Title: Chlorocebus sabaeus ISYNA1 – Inositol-3-phosphate synthase 1

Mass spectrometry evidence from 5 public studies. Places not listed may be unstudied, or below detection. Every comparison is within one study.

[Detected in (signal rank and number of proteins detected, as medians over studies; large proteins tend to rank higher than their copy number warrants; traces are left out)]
* COS-7 cells — no. 980 of 7900 (1 study)
* Vero E6 cells (Chlorocebus sabaeus with Severe acute respiratory syndrome coronavirus 2) — no. 1900 of 4300 (4 studies, 540 to 3500)
* Vero E6 cells — no. 2900 of 6100 (1 study)

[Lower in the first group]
* SARS-CoV-2 infection (24 h) vs mock, in Vero E6 African green monkey kidney cells: 1.3× (n=3)